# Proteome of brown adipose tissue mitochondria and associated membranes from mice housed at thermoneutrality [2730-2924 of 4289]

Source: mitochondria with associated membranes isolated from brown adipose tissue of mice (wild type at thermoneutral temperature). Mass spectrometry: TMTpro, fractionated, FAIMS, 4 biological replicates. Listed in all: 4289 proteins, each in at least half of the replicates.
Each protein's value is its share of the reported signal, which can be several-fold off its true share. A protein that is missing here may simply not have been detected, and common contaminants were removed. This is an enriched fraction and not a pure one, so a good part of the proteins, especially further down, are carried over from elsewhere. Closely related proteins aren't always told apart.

2730. 28S rRNA (cytosine-C(5))-methyltransferase (Nop2) [42 ppm, annotated in: nucleus and nucleolus]
2731. Septin-8 (Septin8) [42 ppm, annotated in: cytoplasm and cytoskeleton]
2732. Leucine-rich repeat-containing protein 40 (Lrrc40) [42 ppm]
2733. Myb-binding protein 1A (Mybbp1a) [42 ppm, annotated in: nucleus and nucleolus]
2734. Splicing factor 3B subunit 4 (Sf3b4) [42 ppm, annotated in: nucleus]
2735. 14 kDa phosphohistidine phosphatase (Phpt1) [42 ppm, annotated in: cytoplasm]
2736. Protein argonaute-2 (Ago2) [42 ppm, annotated in: cytoplasm and p-body]
2737. Lysosomal cobalamin transporter ABCD4 (Abcd4) [42 ppm, annotated in: endoplasmic reticulum and lysosome]
2738. Protein MCM10 homolog (Mcm10) [42 ppm, annotated in: nucleus]
2739. Hypoxanthine-guanine phosphoribosyltransferase (Hprt1) [42 ppm, annotated in: cytoplasm]
2740. Alpha-1-antitrypsin 1-2 (Serpina1b) [42 ppm, annotated in: secreted]
2741. Peptide chain release factor 1-like, mitochondrial (Mtrf1l) [42 ppm, annotated in: mitochondrion]
2742. Cyclin-dependent kinase 5 (Cdk5) [42 ppm, annotated in: nucleus and cytoplasm]
2743. Rab proteins geranylgeranyltransferase component A 1 (Chm) [42 ppm, annotated in: cytoplasm and cytosol]
2744. Aspartate aminotransferase, cytoplasmic (Got1) [42 ppm, annotated in: cytoplasm]
2745. Apolipoprotein C-III (Apoc3) [42 ppm, annotated in: secreted]
2746. Apolipoprotein C-II (Apoc2) [42 ppm, annotated in: secreted]
2747. FAST kinase domain-containing protein 5, mitochondrial (Fastkd5) [42 ppm, annotated in: mitochondrion]
2748. Rab-interacting lysosomal protein (Rilp) [42 ppm, annotated in: late endosome membrane and lysosome]
2749. Transmembrane protein 245 (Tmem245) [42 ppm, annotated in: membrane]
2750. Monocarboxylate transporter 10 (Slc16a10) [42 ppm, annotated in: cell membrane and basolateral cell membrane]
2751. V-type proton ATPase subunit a (Tcirg1) [42 ppm]
2752. Tubulin alpha-4A chain (Tuba4a) [41 ppm, annotated in: cytoplasm and cytoskeleton]
2753. Protein odr-4 homolog (Odr4) [41 ppm, annotated in: membrane]
2754. Large subunit GTPase 1 homolog (Lsg1) [41 ppm, annotated in: cytoplasm and endoplasmic reticulum]
2755. DnaJ homolog subfamily C member 2 (Dnajc2) [41 ppm, annotated in: nucleus and cytoplasm]
2756. Mitochondrial import receptor subunit TOM20 homolog (Tomm20) [41 ppm, annotated in: mitochondrion]
2757. Phosphatidylinositol 3-kinase catalytic subunit type 3 (Pik3c3) [41 ppm, annotated in: midbody and late endosome]
2758. Bystin (Bysl) [41 ppm, annotated in: cytoplasm and nucleus]
2759. Alpha-(1,6)-fucosyltransferase (Fut8) [41 ppm, annotated in: Golgi]
2760. Diablo IAP-binding mitochondrial protein (Diablo) [41 ppm, annotated in: mitochondrion and cytoplasm]
2761. Eukaryotic translation initiation factor 1 (Eif1) [41 ppm, annotated in: cytoplasm]
2762. Profilin-2 (Pfn2) [41 ppm, annotated in: cytoplasm and cytoskeleton]
2763. Peptidyl-prolyl cis-trans isomerase FKBP7 (Fkbp7) [41 ppm, annotated in: endoplasmic reticulum]
2764. Cytosolic iron-sulfur assembly component 2A (Ciao2a) [41 ppm, annotated in: cytoplasm]
2765. Probable thioesterase PNKD (Pnkd) [41 ppm, annotated in: cell membrane and mitochondrion]
2766. ADP-ribosylation factor GTPase-activating protein 2 (Arfgap2) [41 ppm, annotated in: cytoplasm and Golgi]
2767. Sorting nexin-8 (Snx8) [41 ppm, annotated in: early endosome membrane]
2768. Caskin-2 (Caskin2) [41 ppm, annotated in: cytoplasm]
2769. Lactotransferrin (Ltf) [41 ppm, annotated in: secreted and cytoplasmic granule]
2770. Serine/threonine-protein phosphatase 4 regulatory subunit 3B (Ppp4r3b) [41 ppm, annotated in: cytoplasm and cytoskeleton]
2771. Xaa-Pro dipeptidase (Pepd) [41 ppm]
2772. Ribosomal protein S6 kinase alpha-1 (Rps6ka1) [41 ppm, annotated in: nucleus and cytoplasm]
2773. Isoform of Q9WU42, Nuclear receptor corepressor 2 (Ncor2) [41 ppm]
2774. Optineurin (Optn) [41 ppm, annotated in: cytoplasm and perinuclear region]
2775. Triple functional domain protein (Trio) [41 ppm, annotated in: cytoplasm and cell projection]
2776. PITH domain-containing protein 1 (Pithd1) [41 ppm, annotated in: cytoplasm]
2777. Solute carrier family 12 member 6 (Slc12a6) [41 ppm, annotated in: cell membrane and basolateral cell membrane]
2778. Isoform of Q9JJX6, P2X purinoceptor (P2rx4) [40 ppm]
2779. Aminopeptidase N (Anpep) [40 ppm, annotated in: cell membrane]
2780. E3 ubiquitin-protein ligase MARCHF5 (Marchf5) [40 ppm, annotated in: mitochondrion and endoplasmic reticulum]
2781. Sorting nexin-3 (Snx3) [40 ppm, annotated in: early endosome and cytoplasmic vesicle]
2782. Ubiquitin carboxyl-terminal hydrolase 39 (Usp39) [40 ppm, annotated in: nucleus]
2783. RNA polymerase-associated protein CTR9 homolog (Ctr9) [40 ppm, annotated in: nucleus]
2784. Cysteine and histidine-rich domain-containing protein 1 (Chordc1) [40 ppm]
2785. Torsin-1A-interacting protein 2 (Tor1aip2) [40 ppm, annotated in: endoplasmic reticulum and nucleus]
2786. Plastin-1 (Pls1) [40 ppm, annotated in: cytoplasm and cell projection]
2787. Ras-interacting protein 1 (Rasip1) [40 ppm, annotated in: cytoplasm and perinuclear region]
2788. Phosphomannomutase 2 (Pmm2) [40 ppm, annotated in: cytoplasm]
2789. Lipid droplet-regulating VLDL assembly factor AUP1 (Aup1) [40 ppm, annotated in: endoplasmic reticulum and lipid droplet]
2790. Acyl-coenzyme A thioesterase MBLAC2 (Mblac2) [40 ppm, annotated in: endoplasmic reticulum and cell membrane]
2791. Apolipoprotein A-IV (Apoa4) [40 ppm, annotated in: secreted]
2792. Transcription regulator protein BACH1 (Bach1) [40 ppm, annotated in: nucleus]
2793. 182 kDa tankyrase-1-binding protein (Tnks1bp1) [40 ppm, annotated in: nucleus and cytoplasm]
2794. Cell cycle exit and neuronal differentiation protein 1 (Cend1) [40 ppm, annotated in: membrane]
2795. Cytochrome P450 2E1 (Cyp2e1) [40 ppm, annotated in: endoplasmic reticulum and microsome membrane]
2796. Large ribosomal subunit protein eL39 (Rpl39) [40 ppm, annotated in: cytoplasm]
2797. Transcription factor AP-2-alpha (Tfap2a) [40 ppm, annotated in: nucleus]
2798. Peroxisomal membrane protein 11C (Pex11g) [40 ppm, annotated in: peroxisome]
2799. Integrin-linked kinase-associated serine/threonine phosphatase 2C (Ilkap) [40 ppm, annotated in: cytoplasm]
2800. Proteasome subunit alpha type-2 (Psma2) [40 ppm, annotated in: cytoplasm and nucleus]
2801. Ubiquitin-like protein 4A (Ubl4a) [40 ppm, annotated in: cytoplasm and cytosol]
2802. Cytochrome c oxidase subunit 4 isoform 2, mitochondrial (Cox4i2) [40 ppm, annotated in: mitochondrion]
2803. Methionyl-tRNA formyltransferase, mitochondrial (Mtfmt) [40 ppm, annotated in: mitochondrion]
2804. Exocyst complex component 1 (Exoc1) [40 ppm, annotated in: midbody and midbody ring]
2805. Isoform of P39749, Flap endonuclease 1 (Fen1) [40 ppm]
2806. Geranylgeranyl transferase type-2 subunit beta (Rabggtb) [40 ppm]
2807. 5'-AMP-activated protein kinase subunit gamma-2 (Prkag2) [40 ppm]
2808. Protein CEBPZOS (Cebpzos) [40 ppm, annotated in: mitochondrion]
2809. Myotubularin-related protein 10 (Mtmr10) [40 ppm]
2810. UDP-N-acetylhexosamine pyrophosphorylase (Uap1) [40 ppm, annotated in: cytoplasm and cytosol]
2811. Vacuolar protein sorting-associated protein 41 homolog (Vps41) [40 ppm, annotated in: endosome membrane and late endosome membrane]
2812. Chromodomain-helicase-DNA-binding protein 1 (Chd1) [40 ppm, annotated in: nucleus and cytoplasm]
2813. Protein arginine N-methyltransferase 5 (Prmt5) [40 ppm, annotated in: cytoplasm and nucleus]
2814. T-cell immunomodulatory protein (Itfg1) [40 ppm, annotated in: secreted and membrane]
2815. E3 ubiquitin-protein ligase HECTD1 (Hectd1) [40 ppm]
2816. Importin subunit alpha-5 (Kpna1) [40 ppm, annotated in: cytoplasm and nucleus]
2817. ATP synthase F(0) complex subunit 8 (Mtatp8) [40 ppm, annotated in: mitochondrion]
2818. HBS1-like protein (Hbs1l) [40 ppm, annotated in: cytoplasm]
2819. Glycogenin-1 (Gyg1) [39 ppm, annotated in: cytoplasm and nucleus]
2820. Nuclear pore complex protein Nup214 (Nup214) [39 ppm, annotated in: nucleus and nuclear pore complex]
2821. Golgi phosphoprotein 3-like (Golph3l) [39 ppm, annotated in: Golgi]
2822. LIM domain-containing protein 1 (Limd1) [39 ppm, annotated in: cytoplasm and nucleus]
2823. WD repeat-containing protein 91 (Wdr91) [39 ppm, annotated in: early endosome membrane and late endosome membrane]
2824. N-acetyl-D-glucosamine kinase (Nagk) [39 ppm]
2825. Cysteine sulfinic acid decarboxylase (Csad) [39 ppm]
2826. H(+)/Cl(-) exchange transporter 3 (Clcn3) [39 ppm, annotated in: cytoplasmic vesicle and secretory vesicle membrane]
2827. WD repeat-containing protein 5 (Wdr5) [39 ppm, annotated in: nucleus]
2828. Inositol 1,4,5-trisphosphate-gated calcium channel ITPR3 (Itpr3) [39 ppm, annotated in: endoplasmic reticulum and cytoplasmic vesicle]
2829. Mth938 domain-containing protein (Aamdc) [39 ppm, annotated in: cytoplasm]
2830. Glutamate-rich WD repeat-containing protein 1 (Grwd1) [39 ppm, annotated in: nucleus and nucleolus]
2831. Neurocalcin-delta (Ncald) [39 ppm]
2832. General transcription factor IIE subunit 1 (Gtf2e1) [39 ppm, annotated in: nucleus]
2833. C-type lectin domain family 10 member A (Clec10a) [39 ppm, annotated in: membrane]
2834. Gamma-synuclein (Sncg) [39 ppm, annotated in: cytoplasm and perinuclear region]
2835. Vacuolar-sorting protein SNF8 (Snf8) [39 ppm, annotated in: cytoplasm and endosome membrane]
2836. PHD and RING finger domain-containing protein 1 (Phrf1) [39 ppm]
2837. Mimecan (Ogn) [39 ppm, annotated in: secreted and extracellular space]
2838. FMR1-interacting protein NUFIP2 (Nufip2) [39 ppm, annotated in: nucleus and cytoplasm]
2839. FYVE and coiled-coil domain-containing protein 1 (Fyco1) [39 ppm, annotated in: cytoplasmic vesicle and autophagosome]
2840. Testis-expressed protein 264 homolog (Tex264) [39 ppm, annotated in: endoplasmic reticulum and cytoplasmic vesicle]
2841. Aminopeptidase B (Rnpep) [39 ppm, annotated in: secreted]
2842. Casein kinase I isoform delta (Csnk1d) [39 ppm, annotated in: cytoplasm and nucleus]
2843. Phospholipid-transporting ATPase 11C (Atp11c) [39 ppm, annotated in: cell membrane and endoplasmic reticulum]
2844. Drebrin (Dbn1) [39 ppm, annotated in: cytoplasm and cell projection]
2845. Peptidyl-prolyl cis-trans isomerase NIMA-interacting 4 (Pin4) [39 ppm, annotated in: nucleus and nucleolus]
2846. Protein PALS1 (Pals1) [38 ppm, annotated in: Golgi and cell membrane]
2847. TBC1 domain family member 15 (Tbc1d15) [38 ppm, annotated in: cytoplasm]
2848. Large ribosomal subunit protein mL66 (Mrps18a) [38 ppm, annotated in: mitochondrion]
2849. Neurochondrin (Ncdn) [38 ppm, annotated in: cytoplasm and cytosol]
2850. Store-operated calcium entry-associated regulatory factor (Saraf) [38 ppm, annotated in: endoplasmic reticulum]
2851. AHNAK nucleoprotein 2 (Ahnak2) [38 ppm]
2852. Thioredoxin-like protein 1 (Txnl1) [38 ppm, annotated in: cytoplasm and nucleus]
2853. Cartilage-associated protein (Crtap) [38 ppm, annotated in: secreted and extracellular space]
2854. Adenylosuccinate lyase (Adsl) [38 ppm]
2855. Leucine-rich repeat-containing protein 57 (Lrrc57) [38 ppm, annotated in: membrane]
2856. Lysozyme C-1 (Lyz1) [38 ppm, annotated in: secreted]
2857. Guanylate-binding protein 2 (Gbp2) [38 ppm, annotated in: cytoplasmic vesicle membrane and Golgi]
2858. Ribosome quality control complex subunit NEMF (Nemf) [38 ppm, annotated in: cytoplasm and cytosol]
2859. Glycerol-3-phosphate phosphatase (Pgp) [38 ppm]
2860. UDP-glucose 4-epimerase (Gale) [38 ppm]
2861. Regulator of G-protein signaling 3 (Rgs3) [38 ppm, annotated in: cytoplasm and cell membrane]
2862. Mitochondrial ribosome-associated GTPase 2 (Mtg2) [38 ppm]
2863. Endoplasmic reticulum-Golgi intermediate compartment protein 3 (Ergic3) [38 ppm, annotated in: endoplasmic reticulum and Golgi]
2864. Vam6/Vps39-like protein (Vps39) [38 ppm, annotated in: cytoplasm and lysosome]
2865. Fatty acid CoA ligase Acsl3 (Acsl3) [38 ppm, annotated in: mitochondrion and peroxisome]
2866. Calcium/calmodulin-dependent protein kinase type II subunit gamma (Camk2g) [38 ppm, annotated in: sarcoplasmic reticulum membrane]
2867. Serine/threonine-protein phosphatase 2A 56 kDa regulatory subunit epsilon isoform (Ppp2r5e) [38 ppm, annotated in: cytoplasm]
2868. MARVEL domain-containing protein 1 (Marveld1) [38 ppm, annotated in: cell membrane and nucleus]
2869. ELMO domain-containing protein 2 (Elmod2) [38 ppm]
2870. Small integral membrane protein 8 (Smim8) [37 ppm, annotated in: membrane]
2871. Gamma-aminobutyric acid receptor-associated protein-like 2 (Gabarapl2) [37 ppm, annotated in: cytoplasmic vesicle and autophagosome]
2872. Hsp70-binding protein 1 (Hspbp1) [37 ppm]
2873. Nipped-B-like protein (Nipbl) [37 ppm, annotated in: nucleus and chromosome]
2874. Nebulin-related-anchoring protein (Nrap) [37 ppm]
2875. Cleavage and polyadenylation specificity factor subunit 6 (Cpsf6) [37 ppm, annotated in: nucleus and nucleoplasm]
2876. High mobility group protein B3 (Hmgb3) [37 ppm, annotated in: nucleus and chromosome]
2877. Alpha-mannosidase 2x (Man2a2) [37 ppm, annotated in: Golgi]
2878. Kinesin-like protein KIF3B (Kif3b) [37 ppm, annotated in: cytoplasm and cytoskeleton]
2879. Glycerophosphodiester phosphodiesterase 1 (Gde1) [37 ppm, annotated in: cell membrane and cytoplasmic vesicle membrane]
2880. Proteasome subunit beta type-6 (Psmb6) [37 ppm, annotated in: cytoplasm and nucleus]
2881. Prothymosin alpha (Ptma) [37 ppm, annotated in: nucleus]
2882. Ribosome biogenesis protein WDR12 (Wdr12) [37 ppm, annotated in: nucleus and nucleolus]
2883. Angio-associated migratory protein (Aamp) [37 ppm]
2884. Pumilio homolog 3 (Pum3) [37 ppm, annotated in: nucleus and nucleolus]
2885. Cathepsin K (Ctsk) [37 ppm, annotated in: lysosome and secreted]
2886. CXXC motif containing zinc binding protein (Czib) [37 ppm]
2887. Peptidyl-prolyl cis-trans isomerase FKBP11 (Fkbp11) [37 ppm, annotated in: membrane]
2888. Transmembrane protein 19 (Tmem19) [37 ppm, annotated in: membrane]
2889. Isoform of O88448, Kinesin light chain (Klc2) [37 ppm]
2890. Serine/threonine-protein phosphatase 2A activator (Ptpa) [37 ppm, annotated in: cytoplasm and nucleus]
2891. Conserved oligomeric Golgi complex subunit 4 (Cog4) [37 ppm, annotated in: cytoplasm and cytosol]
2892. Cleavage stimulation factor subunit 2 (Cstf2) [37 ppm, annotated in: nucleus]
2893. Splicing factor 45 (Rbm17) [37 ppm, annotated in: nucleus]
2894. Histone-lysine N-methyltransferase Smyd1 (Smyd1) [37 ppm, annotated in: cytoplasm and nucleus]
2895. Regulation of nuclear pre-mRNA domain-containing protein 1B (Rprd1b) [36 ppm, annotated in: nucleus]
2896. Laminin subunit alpha-5 (Lama5) [36 ppm, annotated in: secreted and extracellular space]
2897. Poly(A) polymerase alpha (Papola) [36 ppm, annotated in: nucleus]
2898. Junctional adhesion molecule A (F11r) [36 ppm, annotated in: cell junction and tight junction]
2899. Programmed cell death protein 5 (Pdcd5) [36 ppm]
2900. Importin-8 (Ipo8) [36 ppm, annotated in: cytoplasm and nucleus]
2901. Ribosomal protein S6 kinase beta-1 (Rps6kb1) [36 ppm, annotated in: cytoplasm and synapse]
2902. AMP deaminase 3 (Ampd3) [36 ppm]
2903. Rho guanine nucleotide exchange factor 7 (Arhgef7) [36 ppm, annotated in: cell junction and focal adhesion]
2904. Perilipin-3 (Plin3) [36 ppm, annotated in: lipid droplet and endosome membrane]
2905. 1-phosphatidylinositol 4,5-bisphosphate phosphodiesterase beta-3 (Plcb3) [36 ppm, annotated in: cytoplasm and membrane]
2906. Ubiquitin-conjugating enzyme E2 K (Ube2k) [36 ppm, annotated in: cytoplasm]
2907. ER membrane protein complex subunit 5 (Mmgt1) [36 ppm, annotated in: endoplasmic reticulum and Golgi]
2908. Transmembrane 9 superfamily member 1 (Tm9sf1) [36 ppm, annotated in: lysosome and cytoplasmic vesicle]
2909. Periplakin (Ppl) [36 ppm, annotated in: cell junction and desmosome]
2910. Ras-related protein Rab-9B (Rab9b) [36 ppm, annotated in: cell membrane and cytoplasmic vesicle]
2911. Derlin-2 (Derl2) [36 ppm, annotated in: endoplasmic reticulum]
2912. Transmembrane protein 41B (Tmem41b) [36 ppm, annotated in: endoplasmic reticulum and endomembrane system]
2913. DnaJ homolog subfamily C member 9 (Dnajc9) [36 ppm, annotated in: nucleus and cytoplasm]
2914. Spectrin beta chain (Sptbn2) [36 ppm]
2915. Small ubiquitin-related modifier 2 (Sumo2) [36 ppm, annotated in: nucleus and pml body]
2916. Cysteine-rich and transmembrane domain-containing protein 1 (Cystm1) [36 ppm, annotated in: membrane]
2917. Dolichyl-phosphate beta-glucosyltransferase (Alg5) [36 ppm, annotated in: endoplasmic reticulum]
2918. DnaJ heat shock protein family (Hsp40) member C13 (Dnajc13) [36 ppm]
2919. Ubiquitin thioesterase OTUB1 (Otub1) [36 ppm, annotated in: cytoplasm]
2920. Guanine nucleotide-binding protein G(i) subunit alpha-3 (Gnai3) [36 ppm, annotated in: cytoplasm and cell membrane]
2921. Peripheral plasma membrane protein CASK (Cask) [36 ppm, annotated in: nucleus and cytoplasm]
2922. Protein HEXIM1 (Hexim1) [36 ppm, annotated in: nucleus and cytoplasm]
2923. RAC-gamma serine/threonine-protein kinase (Akt3) [36 ppm, annotated in: nucleus and cytoplasm]
2924. Golgin subfamily A member 1 (Golga1) [35 ppm, annotated in: Golgi and cytoplasmic vesicle]